Title: Polar metabolites in yellow onion bulbs (Allium cepa)

Yellow onions from grocery stores were peeled, chopped, freeze-dried and powdered, and their polar metabolites were analysed by hydrophilic-interaction LC-MS in negative ion mode. Onion bulbs store sugars and fructans and are a major dietary source of the flavonoid quercetin.

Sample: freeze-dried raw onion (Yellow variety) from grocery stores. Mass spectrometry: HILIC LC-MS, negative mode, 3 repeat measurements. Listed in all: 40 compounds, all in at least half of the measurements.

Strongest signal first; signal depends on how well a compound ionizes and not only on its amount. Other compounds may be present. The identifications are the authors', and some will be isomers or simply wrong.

Malic acid
Glucose
Fructose
Sucrose
2,4,6-Trihydroxybenzoic acid
Threonic acid
Ribonic acid
Pentonic acid (tentative)
myo-Inositol
Erythronic acid (tentative)
Malonic acid
Sedoheptulose
2-Oxoglutaric acid
Glyceric acid
Protocatechuic acid 3-glucoside
2,4-Dihydroxybutyric acid
3-Deoxy-D-manno-octulosonic acid
Fumaric acid
3-Hydroxy-3-methylglutaric acid
Glycerophosphoglycerol
Linoleoyl ethanolamide
4-Pyridoxic acid
2,3-Dihydroxy-2-methylbutyric acid
Galactinol
N-Acetylaspartic acid
Methylsuccinic acid
Ribose
Glucose 6-phosphate
Maleic acid
Dehydroascorbic acid
S-Sulfocysteine
3-Methylglutaric acid or 2-Methylglutaric acid
Inositol 1-phosphate
Ribulose or Xylulose
UDP-glucose
Orotic acid
4-Hydroxybutyric acid
3-Methyl-2-oxobutanoic acid
UDP-galactose
Galactose 1-phosphate

After malic acid, glucose, fructose and sucrose dominate, matching the sweet storage tissue of the bulb. 2,4,6-Trihydroxybenzoic acid, a known degradation product of quercetin, ranks fifth, and protocatechuic acid 3-glucoside is also present. Sugar phosphates and nucleotide sugars appear at much lower levels.